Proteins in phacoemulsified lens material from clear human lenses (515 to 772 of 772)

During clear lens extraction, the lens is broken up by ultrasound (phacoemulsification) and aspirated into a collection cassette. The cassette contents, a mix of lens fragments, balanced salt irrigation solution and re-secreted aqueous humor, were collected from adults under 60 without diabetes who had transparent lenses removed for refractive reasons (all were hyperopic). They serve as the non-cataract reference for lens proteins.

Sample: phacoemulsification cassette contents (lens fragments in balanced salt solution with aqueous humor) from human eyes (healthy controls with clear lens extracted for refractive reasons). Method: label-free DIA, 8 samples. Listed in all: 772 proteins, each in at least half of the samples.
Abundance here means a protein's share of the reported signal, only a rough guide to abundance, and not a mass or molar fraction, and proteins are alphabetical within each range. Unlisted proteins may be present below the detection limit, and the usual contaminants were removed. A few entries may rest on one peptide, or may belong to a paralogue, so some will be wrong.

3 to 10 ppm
Alanyl-tRNA editing protein Aarsd1 (AARSD1); ATP-binding cassette sub-family E member 1 (ABCE1); Cytosolic acyl coenzyme A thioester hydrolase (ACOT7); Beta-adducin (ADD2); ADP-ribosylhydrolase ARH3 (ADPRS); Glycogen debranching enzyme (AGL); Aldehyde dehydrogenase family 16 member A1 (ALDH16A1); Annexin A1 (ANXA1); AP-2 complex subunit alpha-2 (AP2A2); AP-2 complex subunit mu (AP2M1); Adenine phosphoribosyltransferase (APRT); Actin-related protein 2/3 complex subunit 5 (ARPC5); Actin-related protein 2/3 complex subunit 5-like protein (ARPC5L); Sodium/potassium-transporting ATPase subunit alpha-1 (ATP1A1); Sodium/potassium-transporting ATPase subunit beta-1 (ATP1B1); ATP synthase F(0) complex subunit f, mitochondrial (ATP5MF); V-type proton ATPase subunit E 1 (ATP6V1E1); Cell adhesion molecule 4 (CADM4); Calcium/calmodulin-dependent protein kinase type II subunit delta (CAMK2D); Calpastatin (CAST); CKLF-like MARVEL transmembrane domain-containing protein 7 (CMTM7).
Calponin-3 (CNN3); Bifunctional coenzyme A synthase (COASY); COP9 signalosome complex subunit 5 (COPS5); Coronin-1B (CORO1B); Dihydropyrimidinase-related protein 1 (CRMP1); Casein kinase I isoform alpha (CSNK1A1); Cullin-1 (CUL1); CXXC motif containing zinc binding protein (CZIB); Dephospho-CoA kinase domain-containing protein (DCAKD); Dynactin subunit 1 (DCTN1); Dynactin subunit 4 (DCTN4); Putative hydrolase DDAH2 (DDAH2); D-dopachrome decarboxylase (DDT); DENN domain-containing protein 11 (DENND11); DnaJ homolog subfamily A member 2 (DNAJA2); DnaJ homolog subfamily B member 2 (DNAJB2); Aspartyl aminopeptidase (DNPEP); Dolichol-phosphate mannosyltransferase subunit 3 (DPM3); D-aminoacyl-tRNA deacylase 1 (DTD1); Dynein light chain 1, cytoplasmic (DYNLL1); Elongation factor 1-gamma (EEF1G).
Eukaryotic translation initiation factor 1A, Y-chromosomal (EIF1AY/EIF1AX); Eukaryotic translation initiation factor 3 subunit A (EIF3A); Eukaryotic translation initiation factor 3 subunit C-like protein (EIF3CL/EIF3C); Eukaryotic translation initiation factor 3 subunit E (EIF3E); Eukaryotic translation initiation factor 3 subunit H (EIF3H); Eukaryotic initiation factor 4A-III (EIF4A3); Eukaryotic translation initiation factor 4E (EIF4E); Eukaryotic translation initiation factor 5A-1 (EIF5A); Beta-enolase (ENO3); Eukaryotic peptide chain release factor subunit 1 (ETF1); F-box/LRR-repeat protein 8 (FBXL8); Fumarate hydratase, mitochondrial (FH); Fructosamine-3-kinase (FN3K); Protein farnesyltransferase subunit beta (FNTB); FYVE and coiled-coil domain-containing protein 1 (FYCO1); Gamma-aminobutyric acid receptor-associated protein (GABARAP); Galactokinase (GALK1); Glutamate--cysteine ligase catalytic subunit (GCLC); GDP-L-fucose synthase (GFUS); Glutaredoxin-3 (GLRX3); Mannose-1-phosphate guanylyltransferase regulatory subunit alpha (GMPPA).
Mannose-1-phosphate guanylyltransferase catalytic subunit beta (GMPPB); Aspartate aminotransferase, cytoplasmic (GOT1); Neuronal membrane glycoprotein M6-a (GPM6A); Glutathione peroxidase 1 (GPX1); Histone H2B type 1-O (H2BC17/H2BC3/H2BC5/…); Heterogeneous nuclear ribonucleoprotein H3 (HNRNPH3); Heat shock 70 kDa protein 1A (HSPA1A/HSPA1B); Heat shock 70 kDa protein 6 (HSPA6); Stress-70 protein, mitochondrial (HSPA9); Immunoglobulin kappa constant (IGKC); Immunoglobulin lambda constant 2 (IGLC2/IGLC3); Protein IMPACT (IMPACT); Ragulator complex protein LAMTOR1 (LAMTOR1); Lens epithelial cell protein LEP503 (LENEP); Lanosterol synthase (LSS); Alpha-mannosidase 2C1 (MAN2C1); Microtubule-associated protein 4 (MAP4); Methyltransferase-like 26 (METTL26); Monoglyceride lipase (MGLL); Molybdopterin synthase catalytic subunit (MOCS2); Mpv17-like protein 2 (MPV17L2).
Metallothionein-2 (MT2A/MT1G/MT1X); Mitochondrial carrier homolog 2 (MTCH2); Myosin-9 (MYH9); Unconventional myosin-XVIIIa (MYO18A); NEDD8-activating enzyme E1 regulatory subunit (NAE1); Nicotinate phosphoribosyltransferase (NAPRT); Asparagine--tRNA ligase, cytoplasmic (NARS1); Condensin-2 complex subunit H2 (NCAPH2); Neurofascin (NFASC); Deaminated glutathione amidase (NIT1); Omega-amidase NIT2 (NIT2); Nicotinamide riboside kinase 1 (NMRK1); Glycylpeptide N-tetradecanoyltransferase 1 (NMT1); NAD(P)H dehydrogenase [quinone] 1 (NQO1); NudC domain-containing protein 2 (NUDCD2); Bis(5'-nucleosyl)-tetraphosphatase [asymmetrical] (NUDT2); Diphosphoinositol polyphosphate phosphohydrolase NUDT4B (NUDT4B/NUDT4); Oxysterol-binding protein 2 (OSBP2); Poly(rC)-binding protein 1 (PCBP1); Poly(rC)-binding protein 2 (PCBP2); Peptide deformylase, mitochondrial (PDF).
Geranylgeranyl transferase type-1 subunit beta (PGGT1B); Phosphoacetylglucosamine mutase (PGM3); Phosphatidylinositol transfer protein alpha isoform (PITPNA); Pyridoxal phosphate homeostasis protein (PLPBP); Patatin-like phospholipase domain-containing protein 5 (PNPLA5/PNPLA2); Serine/threonine-protein phosphatase PP1-beta catalytic subunit (PPP1CB); Serine/threonine-protein phosphatase 2A catalytic subunit beta isoform (PPP2CB/PPP2CA); Serine/threonine-protein phosphatase 4 catalytic subunit (PPP4C); Serine/threonine-protein phosphatase 5 (PPP5C); Peroxiredoxin-5, mitochondrial (PRDX5); Phosphoribosyl pyrophosphate synthase-associated protein 1 (PRPSAP1); Proteasome subunit beta type-1 (PSMB1); Proteasome subunit beta type-7 (PSMB7); 26S proteasome regulatory subunit 7 (PSMC2); 26S proteasome regulatory subunit 6B (PSMC4); 26S proteasome non-ATPase regulatory subunit 12 (PSMD12); 26S proteasome non-ATPase regulatory subunit 7 (PSMD7); Prostaglandin E synthase 3 (PTGES3); Transcriptional activator protein Pur-alpha (PURA); Queuosine 5'-phosphate N-glycosylase/hydrolase (QNG1); Ras-related protein Rab-21 (RAB21).
Ras-related protein Rab-24 (RAB24); Ras-related protein Rab-35 (RAB35); UV excision repair protein RAD23 homolog A (RAD23A/RAD23B); Ran-specific GTPase-activating protein (RANBP1); Ras-related protein Rap-2a (RAP2A); Arginine--tRNA ligase, cytoplasmic (RARS1); GTP-binding protein Rheb (RHEB); Chaperone Ric-8A (RIC8A); E3 ubiquitin-protein ligase RNF114 (RNF114); Large ribosomal subunit protein uL3 (RPL3); Ribonucleoside-diphosphate reductase subunit M2 B (RRM2B); RuvB-like 1 (RUVBL1); Protein S100-A6 (S100A6); Septin-10 (SEPTIN10); Serpin B8 (SERPINB8); Pigment epithelium-derived factor (SERPINF1); Thiamine transporter 2 (SLC19A3); Tricarboxylate transport protein, mitochondrial (SLC25A1); Staphylococcal nuclease domain-containing protein 1 (SND1); Sorting nexin-17 (SNX17); Spectrin beta chain, erythrocytic (SPTB).
Serine/threonine-protein kinase 38-like (STK38L); Serine-threonine kinase receptor-associated protein (STRAP); Syntaxin-binding protein 1 (STXBP1); Small ubiquitin-related modifier 1 (SUMO1); Transport and Golgi organization protein 2 homolog (TANGO2); Tubulin-specific chaperone A (TBCA); Tubulin-specific chaperone D (TBCD); Serotransferrin (TF); Protein TFG (TFG); Transmembrane protein 11, mitochondrial (TMEM11); Transmembrane protein 14C (TMEM14C); Transmembrane protein 70, mitochondrial (TMEM70); Transportin-1 (TNPO1); Tumor necrosis factor receptor type 1-associated DEATH domain protein (TRADD); Thyroid receptor-interacting protein 6 (TRIP6); Translocator protein (TSPO); Thioredoxin-like protein 1 (TXNL1); Ubiquitin-like modifier-activating enzyme 6 (UBA6); (E3-independent) E2 ubiquitin-conjugating enzyme (UBE2O); E3 ubiquitin-protein ligase UBR4 (UBR4); UBX domain-containing protein 6 (UBXN6).
Prefoldin subunit 3 (VBP1); Methylosome protein WDR77 (WDR77); Exportin-1 (XPO1).

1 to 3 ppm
Actin-binding LIM protein 1 (ABLIM1); Acylphosphatase-2 (ACYP2); Annexin A3 (ANXA3); AP-2 complex subunit beta (AP2B1/AP1B1); Lys-63-specific deubiquitinase BRCC36 (BRCC3); Membrane protein BRI3 (BRI3); Calcium/calmodulin-dependent protein kinase type II subunit alpha (CAMK2A); Cysteine--tRNA ligase, cytoplasmic (CARS1); CD151 antigen (CD151); Chitinase domain-containing protein 1 (CHID1); Chloride intracellular channel protein 1 (CLIC1); Protein CNPPD1 (CNPPD1); Catechol O-methyltransferase (COMT); Cytochrome c oxidase subunit 4 isoform 1, mitochondrial (COX4I1); Cytochrome c oxidase subunit 7B, mitochondrial (COX7B); Protein cereblon (CRBN); Cullin-3 (CUL3); Cullin-4A (CUL4A); C-X-C motif chemokine 14 (CXCL14); Drebrin-like protein (DBNL); Developmentally-regulated GTP-binding protein 2 (DRG2); Eukaryotic translation initiation factor 5 (EIF5); Phenylalanine--tRNA ligase alpha subunit (FARSA); N-acetylgalactosamine kinase (GALK2); Neutral alpha-glucosidase AB (GANAB); Gamma-glutamylcyclotransferase (GGCT); Geranylgeranyl pyrophosphate synthase (GGPS1); Guanine nucleotide-binding protein G(I)/G(S)/G(O) subunit gamma-5 (GNG5); HBS1-like protein (HBS1L).
Heat shock-related 70 kDa protein 2 (HSPA2); Inositol-3-phosphate synthase 1 (ISYNA1); Kynurenine--oxoglutarate transaminase 1 (KYAT1); Endoribonuclease LACTB2 (LACTB2); Mannose-6-phosphate isomerase (MPI); Mitochondrial carrier homolog 1 (MTCH1); Diphosphomevalonate decarboxylase (MVD); Nicotinamide phosphoribosyltransferase (NAMPT); Nck-associated protein 1 (NCKAP1); Nocturnin (NOCT); Protein O-GlcNAcase (OGA); Proliferation-associated protein 2G4 (PA2G4); Proteasomal ATPase-associated factor 1 (PAAF1); Chronophin (PDXP); Phospholipase A and acyltransferase 3 (PLAAT3); Proteasome subunit beta type-3 (PSMB3); 26S proteasome regulatory subunit 6A (PSMC3); Transcriptional regulator protein Pur-beta (PURB); Rap1 GTPase-GDP dissociation stimulator 1 (RAP1GDS1); N-acylglucosamine 2-epimerase (RENBP); Ribonuclease pancreatic (RNASE1); Small ribosomal subunit protein uS5 (RPS2); Secernin-2 (SCRN2); Septin-2 (SEPTIN2); Superkiller complex protein 8 (SKIC8); Small integral membrane protein 26 (SMIM26); Sorting nexin-2 (SNX2); SPRY domain-containing protein 4 (SPRYD4); TBC1 domain family member 15 (TBC1D15).
TBC1 domain family member 17 (TBC1D17); TBC1 domain family member 24 (TBC1D24); Thimet oligopeptidase (THOP1); Tumor protein D54 (TPD52L2); Trafficking protein particle complex subunit 4 (TRAPPC4); Tubulin beta-2A chain (TUBB2A); Twinfilin-1 (TWF1); Ubiquitin carboxyl-terminal hydrolase isozyme L3 (UCHL3); Ubiquitin recognition factor in ER-associated degradation protein 1 (UFD1); Ufm1-specific protease 2 (UFSP2); Ubiquitin carboxyl-terminal hydrolase 9X (USP9X); Valine--tRNA ligase (VARS1); Vacuolar protein sorting-associated protein VTA1 homolog (VTA1).

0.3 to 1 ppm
Acireductone dioxygenase (ADI1); Autophagy-related protein 101 (ATG101); V-type proton ATPase subunit G 1 (ATP6V1G1); COP9 signalosome complex subunit 8 (COPS8); Disco-interacting protein 2 homolog B (DIP2B); 2-(3-amino-3-carboxypropyl)histidine synthase subunit 1 (DPH1); N-alpha-acetyltransferase 15, NatA auxiliary subunit (NAA15); Protein disulfide-isomerase (P4HB); Platelet-activating factor acetylhydrolase IB subunit alpha1 (PAFAH1B3); Retinal rod rhodopsin-sensitive cGMP 3',5'-cyclic phosphodiesterase subunit delta (PDE6D); Period circadian protein homolog 3 (PER3/PER2); Ras-related protein R-Ras (RRAS/RRAS2); Exportin-7 (XPO7); Zinc finger FYVE domain-containing protein 21 (ZFYVE21).

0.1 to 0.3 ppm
Importin subunit alpha-4 (KPNA3); Vacuolar protein sorting-associated protein 16 homolog (VPS16).